**Arabidopsis thaliana PGD1 6-phosphogluconate dehydrogenase, decarboxylating 1, chloroplastic**

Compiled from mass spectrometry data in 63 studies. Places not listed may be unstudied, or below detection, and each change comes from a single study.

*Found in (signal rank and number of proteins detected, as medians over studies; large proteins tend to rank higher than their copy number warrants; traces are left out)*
- root — #200 of 4800 (7 studies, 89 to 1000)
- leaf epidermis — #380 of 3700 (1 study)
- seedling (Arabidopsis thaliana with Actinacidiphila cocklensis) — #310 of 2400 (1 study)
- seedling (Arabidopsis thaliana with Actinacidiphila bryophytorum) — #330 of 2400 (1 study)
- seed — #600 of 4600 (2 studies, 500 to 710)
- whole plant — #630 of 4600 (5 studies, 280 to 1200)
- leaf epidermis (Arabidopsis thaliana with Fusarium graminearum) — #590 of 3600 (1 study)
- rosette — #610 of 3800 (3 studies, 420 to 890)
- cultured cells — #780 of 3500 (3 studies, 140 to 1900)
- seedling — #850 of 3800 (19 studies, middle half 400 to 1200)
- leaf trichomes — #450 of 940 (1 study)
- cell suspension culture — #1000 of 4800 (1 study)
- shoot — #1000 of 4400 (5 studies, 280 to 1500)
- dry seed — #950 of 2800 (1 study)
- leaf — #1000 of 2600 (13 studies, middle half 840 to 1100)
- embryo — #1200 of 1900 (1 study)
- mature pollen — #2100 of 3700 (1 study)

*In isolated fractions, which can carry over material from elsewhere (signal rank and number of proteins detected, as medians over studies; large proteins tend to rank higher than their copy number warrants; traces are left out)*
- hypocotyl, cytosol — #350 of 2900 (1 study)
- leaf, apoplastic fluid — #330 of 1300 (1 study)
- seed, monosomes — #720 of 6300 (1 study)
- cotyledon, soluble fraction — #470 of 1800 (1 study)
- leaf apoplast, apoplastic fluid (Arabidopsis thaliana with Albugo laibachii) — #520 of 2000 (1 study)
- cell suspension culture, soluble fraction — #1300 of 6000 (1 study)
- root, plasma membrane — #1400 of 4800 (1 study)
- seed, polysomes — #1600 of 5300 (1 study)

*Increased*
- 96 h white light vs 0 h (etiolated) — whole seedlings of Arabidopsis thaliana Col-0 grown 3 days in the dark — 1.7-fold (n=3)

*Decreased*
- 72 h vs 48 h after imbibition — seeds of Arabidopsis thaliana Col-0 — 1.7-fold (n=3)

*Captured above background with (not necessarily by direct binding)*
- SWP73A-YFP pull-down vs YFP-only control — anti-GFP pull-downs from three-week-old Arabidopsis thaliana plants — 3.3-fold (n=6)
- SWP73B-YFP pull-down vs YFP-only control — anti-GFP pull-downs from three-week-old Arabidopsis thaliana plants — 2.7-fold (n=6)